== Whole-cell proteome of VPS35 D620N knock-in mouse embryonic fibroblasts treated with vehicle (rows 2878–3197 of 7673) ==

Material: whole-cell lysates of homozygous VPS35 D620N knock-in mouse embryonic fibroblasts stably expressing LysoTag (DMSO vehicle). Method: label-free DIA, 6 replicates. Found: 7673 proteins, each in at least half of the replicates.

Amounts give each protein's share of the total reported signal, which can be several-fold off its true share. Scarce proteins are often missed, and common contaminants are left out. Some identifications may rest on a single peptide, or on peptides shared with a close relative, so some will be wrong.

  Ubl5 (Ubiquitin-like protein 5) — 40 ppm
  Ythdf1 (YTH domain-containing family protein 1) — 40 ppm
  Dse (Dermatan-sulfate epimerase) — 40 ppm
  Ncbp2 (Nuclear cap-binding protein subunit 2) — 40 ppm
  Creb1 (Cyclic AMP-responsive element-binding protein 1) — 40 ppm
  Lonp2 (Lon protease homolog 2, peroxisomal) — 40 ppm
  Scaf8 (SR-related and CTD-associated factor 8) — 40 ppm
  Sfr1 (Swi5-dependent recombination DNA repair protein 1 homolog) — 40 ppm
  Otud4 (OTU domain-containing protein 4) — 40 ppm
  Ubfd1 (Ubiquitin domain-containing protein UBFD1) — 40 ppm
  Ergic3 (Endoplasmic reticulum-Golgi intermediate compartment protein 3) — 40 ppm
  Ccdc86 (Coiled-coil domain-containing protein 86) — 40 ppm
  Gpt2 (Alanine aminotransferase 2) — 40 ppm
  Tbcc (Tubulin-specific chaperone C) — 40 ppm
  Surf1 (Surfeit locus protein 1) — 40 ppm
  Hbegf (Proheparin-binding EGF-like growth factor) — 40 ppm
  Vwa8 (von Willebrand factor A domain-containing protein 8) — 40 ppm
  Mbd3 (Methyl-CpG-binding domain protein 3) — 40 ppm
  Hpcal1 (Hippocalcin-like protein 1) — 40 ppm
  Col11a1 (Collagen alpha-1(XI) chain) — 40 ppm
  Ndufaf1 (Complex I intermediate-associated protein 30, mitochondrial) — 40 ppm
  Larp4b (La-related protein 4B) — 40 ppm
  Stat1 (Signal transducer and activator of transcription 1) — 40 ppm
  Sec61a2 (Protein transport protein Sec61 subunit alpha isoform 2) — 40 ppm
  Eed (Polycomb protein EED) — 40 ppm
  Prr14 (Proline-rich protein 14) — 40 ppm
  Vamp7 (Vesicle-associated membrane protein 7) — 40 ppm
  Acy1 (Aminoacylase-1) — 40 ppm
  Pgm1 (Phosphoglucomutase-1) — 40 ppm
  Rtf1 (RNA polymerase-associated protein RTF1 homolog) — 40 ppm
  Atp2b4 (Plasma membrane calcium-transporting ATPase 4) — 40 ppm
  Mpp1 (55 kDa erythrocyte membrane protein) — 40 ppm
  Csk (Tyrosine-protein kinase CSK) — 40 ppm
  Napg (Gamma-soluble NSF attachment protein) — 40 ppm
  Ptpra (Receptor-type tyrosine-protein phosphatase alpha) — 40 ppm
  Dhx30 (ATP-dependent RNA helicase DHX30) — 40 ppm
  Wdr13 (WD repeat-containing protein 13) — 40 ppm
  Tax1bp3 (Tax1-binding protein 3) — 40 ppm
  Rb1cc1 (RB1-inducible coiled-coil protein 1) — 40 ppm
  Kyat3 (Kynurenine--oxoglutarate transaminase 3) — 40 ppm
  Spag7 (Sperm-associated antigen 7) — 40 ppm
  Snrnp27 (U4/U6.U5 small nuclear ribonucleoprotein 27 kDa protein) — 40 ppm
  Mecom (Histone-lysine N-methyltransferase MECOM) — 40 ppm
  Sh3pxd2a (SH3 and PX domain-containing protein 2A) — 39 ppm
  Rhot2 (Mitochondrial Rho GTPase 2) — 39 ppm
  Stam2 (Signal transducing adapter molecule 2) — 39 ppm
  Man2b1 (Lysosomal alpha-mannosidase) — 39 ppm
  Hmgb3 (High mobility group protein B3) — 39 ppm
  Vasn (Vasorin) — 39 ppm
  Mmp2 (72 kDa type IV collagenase) — 39 ppm
  Kat7 (Histone acetyltransferase KAT7) — 39 ppm
  Mrpl49 (Large ribosomal subunit protein mL49) — 39 ppm
  Dnajc19 (Mitochondrial import inner membrane translocase subunit TIM14) — 39 ppm
  Prkaa1 (5'-AMP-activated protein kinase catalytic subunit alpha-1) — 39 ppm
  Epc2 (Enhancer of polycomb homolog 2) — 39 ppm
  Klf9 (Krueppel-like factor 9) — 39 ppm
  Piezo1 (Piezo-type mechanosensitive ion channel component 1) — 39 ppm
  Frg1 (Protein FRG1) — 39 ppm
  Trmt10c (tRNA methyltransferase 10 homolog C) — 39 ppm
  Chlsn (Cholesin) — 39 ppm
  Crot (Peroxisomal carnitine O-octanoyltransferase) — 39 ppm
  Skt (Sickle tail protein) — 39 ppm
  Mta3 (Metastasis-associated protein MTA3) — 39 ppm
  Cenps (Centromere protein S) — 39 ppm
  Arfgef2 (Brefeldin A-inhibited guanine nucleotide-exchange protein 2) — 39 ppm
  Apeh (Acylamino-acid-releasing enzyme) — 39 ppm
  Rad18 (E3 ubiquitin-protein ligase RAD18) — 39 ppm
  Kct2 (Keratinocyte-associated transmembrane protein 2) — 39 ppm
  Rab12 (Ras-related protein Rab-12) — 39 ppm
  Golim4 (Golgi integral membrane protein 4) — 39 ppm
  Rnf126 (E3 ubiquitin-protein ligase RNF126) — 39 ppm
  Rnf40 (E3 ubiquitin-protein ligase BRE1B) — 39 ppm
  Gjb2 (Gap junction beta-2 protein) — 39 ppm
  Ppa2 (Inorganic pyrophosphatase 2, mitochondrial) — 39 ppm
  Coasy (Bifunctional coenzyme A synthase) — 39 ppm
  Nagpa (N-acetylglucosamine-1-phosphodiester alpha-N-acetylglucosaminidase) — 39 ppm
  Nif3l1 (NIF3-like protein 1) — 39 ppm
  Hacd2 (Very-long-chain (3R)-3-hydroxyacyl-CoA dehydratase 2) — 39 ppm
  Wdhd1 (WD repeat and HMG-box DNA-binding protein 1) — 39 ppm
  Strn (Striatin) — 39 ppm
  Pygm (Glycogen phosphorylase, muscle form) — 39 ppm
  Cnot8 (CCR4-NOT transcription complex subunit 8) — 39 ppm
  Cstf2t (Cleavage stimulation factor subunit 2 tau variant) — 39 ppm
  Mrps2 (Small ribosomal subunit protein uS2m) — 39 ppm
  Ppp1r10 (Serine/threonine-protein phosphatase 1 regulatory subunit 10) — 39 ppm
  Rpap3 (RNA polymerase II-associated protein 3) — 39 ppm
  Aldh9a1 (4-trimethylaminobutyraldehyde dehydrogenase) — 39 ppm
  Nol8 (Nucleolar protein 8) — 39 ppm
  Gopc (Golgi-associated PDZ and coiled-coil motif-containing protein) — 39 ppm
  Cxadr (Coxsackievirus and adenovirus receptor homolog) — 39 ppm
  Mlkl (Mixed lineage kinase domain-like protein) — 39 ppm
  Cwc27 (Spliceosome-associated protein CWC27 homolog) — 39 ppm
  Cybc1 (Cytochrome b-245 chaperone 1) — 39 ppm
  Twsg1 (Twisted gastrulation protein homolog 1) — 39 ppm
  Acp6 (Lysophosphatidic acid phosphatase type 6) — 39 ppm
  Gvin1 (Interferon-induced very large GTPase 1) — 39 ppm
  Smpd4 (Sphingomyelin phosphodiesterase 4) — 39 ppm
  Pomt1 (Protein O-mannosyl-transferase 1) — 39 ppm
  Fars2 (Phenylalanine--tRNA ligase, mitochondrial) — 39 ppm
  Ppox (Protoporphyrinogen oxidase) — 39 ppm
  Htatsf1 (17S U2 SnRNP complex component HTATSF1) — 39 ppm
  Mix23 (Protein MIX23) — 39 ppm
  Dip2b (Disco-interacting protein 2 homolog B) — 39 ppm
  Mettl1 (tRNA (guanine-N(7)-)-methyltransferase) — 39 ppm
  Nae1 (NEDD8-activating enzyme E1 regulatory subunit) — 38 ppm
  Ddx20 (Probable ATP-dependent RNA helicase DDX20) — 38 ppm
  Arl2 (ADP-ribosylation factor-like protein 2) — 38 ppm
  Rab3gap1 (Rab3 GTPase-activating protein catalytic subunit) — 38 ppm
  Golga1 (Golgin subfamily A member 1) — 38 ppm
  Stmn1 (Stathmin) — 38 ppm
  Snta1 (Alpha-1-syntrophin) — 38 ppm
  Gyg1 (Glycogenin-1) — 38 ppm
  Dst (Dystonin) — 38 ppm
  Bag5 (BAG family molecular chaperone regulator 5) — 38 ppm
  Pcyt1a (Choline-phosphate cytidylyltransferase A) — 38 ppm
  Alg9 (Alpha-1,2-mannosyltransferase ALG9) — 38 ppm
  Sco1 (Protein SCO1 homolog, mitochondrial) — 38 ppm
  Atp6v1d (V-type proton ATPase subunit D) — 38 ppm
  Ormdl2 (ORM1-like protein 2) — 38 ppm
  Dok1 (Docking protein 1) — 38 ppm
  Copg2 (Coatomer subunit gamma-2) — 38 ppm
  Zc3hav1 (Zinc finger CCCH-type antiviral protein 1) — 38 ppm
  Foxk1 (Forkhead box protein K1) — 38 ppm
  Prrc2b (Protein PRRC2B) — 38 ppm
  Dctn6 (Dynactin subunit 6) — 38 ppm
  Cnot2 (CCR4-NOT transcription complex subunit 2) — 38 ppm
  Ppp5c (Serine/threonine-protein phosphatase 5) — 38 ppm
  Aldh4a1 (Delta-1-pyrroline-5-carboxylate dehydrogenase, mitochondrial) — 38 ppm
  Asf1a (Histone chaperone ASF1A) — 38 ppm
  Nt5dc3 (5'-nucleotidase domain-containing protein 3) — 38 ppm
  Sp1 (Transcription factor Sp1) — 38 ppm
  Fndc3a (Fibronectin type-III domain-containing protein 3A) — 38 ppm
  Pecr (Peroxisomal trans-2-enoyl-CoA reductase) — 38 ppm
  Gna12 (Guanine nucleotide-binding protein subunit alpha-12) — 38 ppm
  Sgcb (Beta-sarcoglycan) — 38 ppm
  Wbp2 (WW domain-binding protein 2) — 38 ppm
  Tapbp (Tapasin) — 38 ppm
  Mat2b (Methionine adenosyltransferase 2 subunit beta) — 38 ppm
  Dnajb1 (DnaJ homolog subfamily B member 1) — 38 ppm
  Pigk (GPI-anchor transamidase) — 38 ppm
  Ehmt2 (Histone-lysine N-methyltransferase EHMT2) — 38 ppm
  Paip1 (Polyadenylate-binding protein-interacting protein 1) — 37 ppm
  Anapc1 (Anaphase-promoting complex subunit 1) — 37 ppm
  Ptgr1 (Prostaglandin reductase 1) — 37 ppm
  Msi2 (RNA-binding protein Musashi homolog 2) — 37 ppm
  Stim1 (Stromal interaction molecule 1) — 37 ppm
  Mon2 (Protein MON2 homolog) — 37 ppm
  Ankle2 (Ankyrin repeat and LEM domain-containing protein 2) — 37 ppm
  Elmo2 (Engulfment and cell motility protein 2) — 37 ppm
  Daam1 (Disheveled-associated activator of morphogenesis 1) — 37 ppm
  Snx6 (Sorting nexin-6) — 37 ppm
  Ciao1 (Probable cytosolic iron-sulfur protein assembly protein CIAO1) — 37 ppm
  Abraxas2 (BRISC complex subunit Abraxas 2) — 37 ppm
  Pcyox1l (Prenylcysteine oxidase 1-like) — 37 ppm
  Rabif (Guanine nucleotide exchange factor MSS4) — 37 ppm
  Ube2e1 (Ubiquitin-conjugating enzyme E2 E1) — 37 ppm
  Pip5k1a (Phosphatidylinositol 4-phosphate 5-kinase type-1 alpha) — 37 ppm
  Tcf20 (Transcription factor 20) — 37 ppm
  Nfs1 (Cysteine desulfurase) — 37 ppm
  Chordc1 (Cysteine and histidine-rich domain-containing protein 1) — 37 ppm
  Ptpn12 (Tyrosine-protein phosphatase non-receptor type 12) — 37 ppm
  Wdr91 (WD repeat-containing protein 91) — 37 ppm
  Rab6b (Ras-related protein Rab-6B) — 37 ppm
  Trappc3 (Trafficking protein particle complex subunit 3) — 37 ppm
  Bcas2 (Pre-mRNA-splicing factor SPF27) — 37 ppm
  Fat3 (Protocadherin Fat 3) — 37 ppm
  Csnk1d (Casein kinase I isoform delta) — 37 ppm
  Phip (PH-interacting protein) — 37 ppm
  Dcaf1 (DDB1- and CUL4-associated factor 1) — 37 ppm
  Jpt1 (Jupiter microtubule associated homolog 1) — 37 ppm
  Tk1 (Thymidine kinase, cytosolic) — 37 ppm
  Tspan9 (Tetraspanin-9) — 37 ppm
  Akr7a2 (Aflatoxin B1 aldehyde reductase member 2) — 37 ppm
  Zdhhc13 (Palmitoyltransferase ZDHHC13) — 37 ppm
  Rpa3 (Replication protein A 14 kDa subunit) — 37 ppm
  Ilkap (Integrin-linked kinase-associated serine/threonine phosphatase 2C) — 37 ppm
  Tmem65 (Transmembrane protein 65) — 37 ppm
  Gpatch4 (G patch domain-containing protein 4) — 37 ppm
  Nek7 (Serine/threonine-protein kinase Nek7) — 37 ppm
  Urgcp (Up-regulator of cell proliferation) — 37 ppm
  Cwc15 (Spliceosome-associated protein CWC15 homolog) — 37 ppm
  H2ac21 (Histone H2A type 2-B) — 37 ppm
  Micall2 (MICAL-like protein 2) — 37 ppm
  Ist1 (IST1 homolog) — 37 ppm
  Pard6b (Partitioning defective 6 homolog beta) — 37 ppm
  Gipc1 (PDZ domain-containing protein GIPC1) — 37 ppm
  Pdcd2 (Programmed cell death protein 2) — 37 ppm
  Strip1 (Striatin-interacting protein 1) — 37 ppm
  Tcaf2 (TRPM8 channel-associated factor 2) — 37 ppm
  Strn4 (Striatin-4) — 37 ppm
  Col10a1 (Collagen alpha-1(X) chain) — 36 ppm
  Mrps11 (Small ribosomal subunit protein uS11m) — 36 ppm
  Dynlt3 (Dynein light chain Tctex-type 3) — 36 ppm
  Plekho2 (Pleckstrin homology domain-containing family O member 2) — 36 ppm
  Cbr4 (3-oxoacyl-[acyl-carrier-protein] reductase) — 36 ppm
  Trio (Triple functional domain protein) — 36 ppm
  Bcl2l13 (Bcl-2-like protein 13) — 36 ppm
  Aldh6a1 (Methylmalonate-semialdehyde/malonate-semialdehyde dehydrogenase [acylating], mitochondrial) — 36 ppm
  Rxrb (Retinoic acid receptor RXR-beta) — 36 ppm
  Jam3 (Junctional adhesion molecule C) — 36 ppm
  Usp47 (Ubiquitin carboxyl-terminal hydrolase 47) — 36 ppm
  Czib (CXXC motif containing zinc binding protein) — 36 ppm
  Syngr3 (Synaptogyrin-3) — 36 ppm
  Pclaf (PCNA-associated factor) — 36 ppm
  Chmp3 (Charged multivesicular body protein 3) — 36 ppm
  Eif2b2 (Translation initiation factor eIF2B subunit beta) — 36 ppm
  Crebbp (Histone lysine acetyltransferase CREBBP) — 36 ppm
  Qpctl (Glutaminyl-peptide cyclotransferase-like protein) — 36 ppm
  Micu1 (Calcium uptake protein 1, mitochondrial) — 36 ppm
  Fam177a1 (Protein FAM177A1) — 36 ppm
  Impdh1 (Inosine-5'-monophosphate dehydrogenase 1) — 36 ppm
  Mtnd4 (NADH-ubiquinone oxidoreductase chain 4) — 36 ppm
  Srfbp1 (Serum response factor-binding protein 1) — 36 ppm
  Sptlc1 (Serine palmitoyltransferase 1) — 36 ppm
  Thoc6 (THO complex subunit 6 homolog) — 36 ppm
  Cep170 (Centrosomal protein of 170 kDa) — 36 ppm
  Rbbp5 (Retinoblastoma-binding protein 5) — 36 ppm
  Msto1 (Protein misato homolog 1) — 36 ppm
  Scarf2 (Scavenger receptor class F member 2) — 36 ppm
  Dhrs7 (Dehydrogenase/reductase SDR family member 7) — 36 ppm
  Pomgnt1 (Protein O-linked-mannose beta-1,2-N-acetylglucosaminyltransferase 1) — 36 ppm
  Cyrib (CYFIP-related Rac1 interactor B) — 36 ppm
  Jun (Transcription factor Jun) — 36 ppm
  Usp4 (Ubiquitin carboxyl-terminal hydrolase 4) — 36 ppm
  Nudt9 (ADP-ribose pyrophosphatase, mitochondrial) — 36 ppm
  Rnf13 (E3 ubiquitin-protein ligase RNF13) — 36 ppm
  Trim33 (E3 ubiquitin-protein ligase TRIM33) — 36 ppm
  Antxr2 (Anthrax toxin receptor 2) — 36 ppm
  Morc3 (MORC family CW-type zinc finger protein 3) — 36 ppm
  Anapc2 (Anaphase-promoting complex subunit 2) — 36 ppm
  Synpo (Synaptopodin) — 36 ppm
  Armc1 (Armadillo repeat-containing protein 1) — 36 ppm
  Abhd16a (Phosphatidylserine lipase ABHD16A) — 36 ppm
  Kdm3b (Lysine-specific demethylase 3B) — 36 ppm
  Rab13 (Ras-related protein Rab-13) — 36 ppm
  Fyco1 (FYVE and coiled-coil domain-containing protein 1) — 36 ppm
  Cpd (Carboxypeptidase D) — 36 ppm
  Chaf1b (Chromatin assembly factor 1 subunit B) — 36 ppm
  Kpna1 (Importin subunit alpha-5) — 36 ppm
  Fbn2 (Fibrillin-2) — 36 ppm
  Tspan6 (Tetraspanin-6) — 36 ppm
  Antkmt (Adenine nucleotide translocase lysine N-methyltransferase) — 36 ppm
  Cdc42ep1 (Cdc42 effector protein 1) — 36 ppm
  Ctdp1 (RNA polymerase II subunit A C-terminal domain phosphatase) — 36 ppm
  Dusp12 (Dual specificity protein phosphatase 12) — 35 ppm
  Eif2ak2 (Interferon-induced, double-stranded RNA-activated protein kinase) — 35 ppm
  Vma21 (Vacuolar ATPase assembly integral membrane protein Vma21) — 35 ppm
  Ppt1 (Palmitoyl-protein thioesterase 1) — 35 ppm
  Nudcd1 (NudC domain-containing protein 1) — 35 ppm
  Me1 (NADP-dependent malic enzyme) — 35 ppm
  Ube3a (Ubiquitin-protein ligase E3A) — 35 ppm
  Nras (GTPase NRas) — 35 ppm
  Syne1 (Nesprin-1) — 35 ppm
  Lrrc8a (Volume-regulated anion channel subunit LRRC8A) — 35 ppm
  Chp1 (Calcineurin B homologous protein 1) — 35 ppm
  Ppp4r2 (Serine/threonine-protein phosphatase 4 regulatory subunit 2) — 35 ppm
  Ccdc137 (Coiled-coil domain-containing protein 137) — 35 ppm
  Arhgef40 (Rho guanine nucleotide exchange factor 40) — 35 ppm
  Dnm1 (Dynamin-1) — 35 ppm
  Slc25a40 (Mitochondrial glutathione transporter SLC25A40) — 35 ppm
  Vps52 (Vacuolar protein sorting-associated protein 52 homolog) — 35 ppm
  Xrcc1 (DNA repair protein XRCC1) — 35 ppm
  Ccny (Cyclin-Y) — 35 ppm
  Naa30 (N-alpha-acetyltransferase 30) — 35 ppm
  Mrpl32 (Large ribosomal subunit protein bL32m) — 35 ppm
  Ephb2 (Ephrin type-B receptor 2) — 35 ppm
  Aplp2 (Amyloid beta precursor like protein 2) — 35 ppm
  Dcun1d1 (DCN1-like protein 1) — 35 ppm
  Agfg1 (Arf-GAP domain and FG repeat-containing protein 1) — 35 ppm
  Chmp5 (Charged multivesicular body protein 5) — 35 ppm
  Sephs1 (Selenide, water dikinase 1) — 35 ppm
  Ncaph (Condensin complex subunit 2) — 35 ppm
  B3glct (Beta-1,3-glucosyltransferase) — 35 ppm
  Fmc1 (Protein FMC1 homolog) — 35 ppm
  Abt1 (Activator of basal transcription 1) — 35 ppm
  Ncapg2 (Condensin-2 complex subunit G2) — 35 ppm
  Txndc15 (Thioredoxin domain-containing protein 15) — 35 ppm
  Dctd (Deoxycytidylate deaminase) — 35 ppm
  Gle1 (mRNA export factor GLE1) — 35 ppm
  Zmym2 (Zinc finger MYM-type protein 2) — 35 ppm
  Stx18 (Syntaxin-18) — 35 ppm
  Rida (2-iminobutanoate/2-iminopropanoate deaminase) — 35 ppm
  Gtf2f2 (General transcription factor IIF subunit 2) — 35 ppm
  Ptdss1 (Phosphatidylserine synthase 1) — 35 ppm
  Mpp7 (MAGUK p55 subfamily member 7) — 35 ppm
  Phldb1 (Pleckstrin homology-like domain family B member 1) — 35 ppm
  Gpkow (G-patch domain and KOW motifs-containing protein) — 35 ppm
  Rnf167 (E3 ubiquitin-protein ligase RNF167) — 35 ppm
  Men1 (Menin) — 35 ppm
  Arid2 (AT-rich interactive domain-containing protein 2) — 35 ppm
  Ergic2 (Endoplasmic reticulum-Golgi intermediate compartment protein 2) — 35 ppm
  Xpot (Exportin-T) — 35 ppm
  Tox4 (TOX high mobility group box family member 4) — 35 ppm
  Nenf (Neudesin) — 35 ppm
  Elp2 (Elongator complex protein 2) — 35 ppm
  Cd2bp2 (CD2 antigen cytoplasmic tail-binding protein 2) — 35 ppm
  Hsd17b7 (3-keto-steroid reductase/17-beta-hydroxysteroid dehydrogenase 7) — 35 ppm
  Nucb1 (Nucleobindin-1) — 35 ppm
  Vps16 (Vacuolar protein sorting-associated protein 16 homolog) — 35 ppm
  Washc1 (WASH complex subunit 1) — 35 ppm
  Lypla2 (Acyl-protein thioesterase 2) — 35 ppm
  Cldnd1 (Claudin domain-containing protein 1) — 35 ppm
  Cbfb (Core-binding factor subunit beta) — 34 ppm
  Ciapin1 (Anamorsin) — 34 ppm
  Cpt1a (Carnitine O-palmitoyltransferase 1, liver isoform) — 34 ppm
  Cox15 (Heme A synthase COX15) — 34 ppm
  Gatd1 (Glutamine amidotransferase-like class 1 domain-containing protein 1) — 34 ppm
  Rnaseh2a (Ribonuclease H2 subunit A) — 34 ppm
  Cisd3 (CDGSH iron-sulfur domain-containing protein 3, mitochondrial) — 34 ppm
  Sh3pxd2b (SH3 and PX domain-containing protein 2B) — 34 ppm
  Marchf5 (E3 ubiquitin-protein ligase MARCHF5) — 34 ppm
  Eif2d (Eukaryotic translation initiation factor 2D) — 34 ppm
  Psen1 (Presenilin-1) — 34 ppm
  Ezh2 (Histone-lysine N-methyltransferase EZH2) — 34 ppm
  Ltv1 (Protein LTV1 homolog) — 34 ppm
  Nisch (Nischarin) — 34 ppm
  Sorcs2 (VPS10 domain-containing receptor SorCS2) — 34 ppm
  Mtmr6 (Phosphatidylinositol-3,5-bisphosphate 3-phosphatase MTMR6) — 34 ppm
  IntS13 (Integrator complex subunit 13) — 34 ppm
  Rif1 (Telomere-associated protein RIF1) — 34 ppm